## Sus scrofa CST3 (Cystatin C)

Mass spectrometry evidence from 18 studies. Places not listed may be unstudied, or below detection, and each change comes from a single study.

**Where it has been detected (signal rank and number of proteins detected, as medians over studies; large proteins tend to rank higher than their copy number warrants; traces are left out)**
• cerebrospinal fluid; #12 of 740 (1 study)
• blood plasma; #190 of 1000 (1 study)
• blood serum; #200 of 320 (1 study)
• sperm; #580 of 1700 (1 study)
• pancreas; #1200 of 6500 (2 studies, 560 to 1800)
• sperm; #630 of 1500 (2 studies, 550 to 700)
• airway leukocytes; #1000 of 2400 (1 study)
• lung upper lobe; #1200 of 2900 (1 study)
• lung lower lobe; #1300 of 3200 (1 study)
• lung; #1600 of 4200 (2 studies, 1300 to 1900)
• cerebral cortex; #1800 of 4600 (1 study)
• vocal fold; #1000 of 1600 (1 study)
• skeletal muscle; #1700 of 3000 (1 study)
• lung; #1600 of 2800 (2 studies, 500 to 2800)
• caudate nucleus; #2300 of 5100 (1 study)
• right atrium; #2800 of 5200 (1 study)
• heart left ventricle; #2500 of 3500 (1 study)
• left atrium; #3100 of 5200 (1 study)
• left ventricle; #3200 of 5000 (1 study)
• liver; #3500 of 5600 (1 study)